## ABRAXAS2 (Abraxas 2, BRISC complex subunit), Sus scrofa

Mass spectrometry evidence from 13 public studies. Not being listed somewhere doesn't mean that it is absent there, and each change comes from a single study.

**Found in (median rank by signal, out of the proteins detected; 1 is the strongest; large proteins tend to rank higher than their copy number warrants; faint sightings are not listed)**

• stomach pylorus; no. 1000 of 3000 (1 study)
• duodenum; no. 1100 of 3500 (1 study)
• stomach fundus; no. 1100 of 2400 (1 study)
• pancreas; no. 1900 of 6500 (2 studies, 1600 to 2100)
• ileum; no. 1400 of 3300 (1 study)
• skeletal muscle; no. 1500 of 3000 (1 study)
• jejunum; no. 1600 of 3500 (1 study)
• liver; no. 2100 of 5600 (1 study)
• lung; no. 2300 of 6100 (1 study)
• lung; no. 2200 of 4600 (1 study)
• left ventricle; no. 2300 of 5000 (1 study)
• cecum; no. 2000 of 3500 (1 study)
• right ventricle; no. 2400 of 5000 (1 study)
• pancreatic ductal organoids; no. 3100 of 8300 (1 study)
• heart left ventricle; no. 2000 of 3500 (1 study)
• right atrium; no. 2500 of 5200 (1 study)
• caudate nucleus; no. 2600 of 5100 (1 study)
• left atrium; no. 2600 of 5200 (1 study)
• cerebral cortex; no. 2500 of 4600 (1 study)
• anterior pituitary cells; no. 3800 of 6400 (1 study)
• longissimus dorsi muscle; no. 3500 of 5100 (1 study)

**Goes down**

• longissimus dorsi muscle of small-body Lijiang pigs | 6 months vs 0 months old, small-body Lijiang pigs | 1.6x (n=3)